Uncharacterized protein (RHTO_03317) in Rhodotorula toruloides

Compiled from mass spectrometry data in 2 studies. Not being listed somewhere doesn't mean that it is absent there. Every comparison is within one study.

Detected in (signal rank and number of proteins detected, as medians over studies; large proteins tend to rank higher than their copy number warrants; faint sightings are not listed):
  cultured cells: no. 1700 of 2800 (1 study)

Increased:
  xylose vs glucose as sole carbon source — Rhodotorula toruloides CBS 14 cells grown in batch bioreactor cultures under nitrogen limitation — 1.7-fold (n=3)
  120 h stationary phase vs 48 h exponential phase — Rhodotorula toruloides cells grown on xylose in batch bioreactors — 2.7-fold (n=3)
  168 h late stationary phase vs 48 h exponential phase — Rhodotorula toruloides cells grown on xylose in batch bioreactors — 3.3-fold (n=3)